== Pyrococcus furiosus hypothetical protein PF2025 (PF2025) [AAL82149.1] ==

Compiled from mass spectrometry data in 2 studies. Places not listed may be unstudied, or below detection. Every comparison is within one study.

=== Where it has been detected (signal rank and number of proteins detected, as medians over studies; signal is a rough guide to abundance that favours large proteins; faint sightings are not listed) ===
cultured cells | no. 210 of 780 (2 studies, 200 to 230)

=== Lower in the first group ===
severe heat shock (1 h) vs control — Pyrococcus furiosus DSM 3638 cells — 3.6-fold (n=2)
severe heat shock (2 h) vs control — Pyrococcus furiosus DSM 3638 cells — 5.2-fold (n=2)
severe heat shock (3 h) vs control — Pyrococcus furiosus DSM 3638 cells — 5-fold (n=2)